Title: sun (16S rRNA (cytosine(967)-C(5))-methyltransferase), Staphylococcus aureus

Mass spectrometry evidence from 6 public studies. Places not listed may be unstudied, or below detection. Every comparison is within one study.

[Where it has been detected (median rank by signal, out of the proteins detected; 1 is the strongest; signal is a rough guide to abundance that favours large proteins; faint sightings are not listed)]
cultured cells; rank 690 of 1500 (5 studies, 150 to 890)

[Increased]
Staphylococcus aureus JE2 (MRSA) cultures grown on agar | growth in milk vs growth on BHI | 2.7× (n=5)
Staphylococcus aureus JE2 (MRSA) cultures grown on agar | growth in milk vs growth on bovine serum | 1.9× (n=5)

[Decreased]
Staphylococcus aureus USA300 Lac (JE2) cells | 6 µM L15 (5 h) vs DMSO | 1.6× (n=4)
cells of Staphylococcus aureus USA300 LAC grown in TSB | 16 h vs 3 h of growth | 1.8× (n=4)